**Gallus gallus ATAD3B (AAA domain-containing protein)**

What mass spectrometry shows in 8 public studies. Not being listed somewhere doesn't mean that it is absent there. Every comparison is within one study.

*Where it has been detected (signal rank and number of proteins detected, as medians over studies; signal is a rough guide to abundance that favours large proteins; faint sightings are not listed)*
- chondrogenic micromass culture: rank 600 of 5900 (1 study)
- DT40 cells: rank 680 of 4100 (1 study)
- midbrain: rank 1200 of 5800 (1 study)
- liver: rank 1300 of 5300 (1 study)
- brain: rank 1900 of 6300 (1 study)
- embryonic fibroblasts: rank 1300 of 2300 (1 study)
- bursa of Fabricius (Gallus gallus with Reticuloendotheliosis virus): rank 3800 of 5600 (1 study)

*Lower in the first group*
- day 15 vs day 1 of chondrogenic culture [chondrogenic micromass cultures from chicken embryonic limb bud chondroprogenitor cells]: 1.5x (n=3)
- day 6 vs day 1 of chondrogenic culture [chondrogenic micromass cultures from chicken embryonic limb bud chondroprogenitor cells]: 2.1x (n=3)

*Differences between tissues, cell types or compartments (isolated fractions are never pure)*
- migrasomes (trypsin) vs cell body [Gallus gallus embryo cells]: 2x higher (n=2)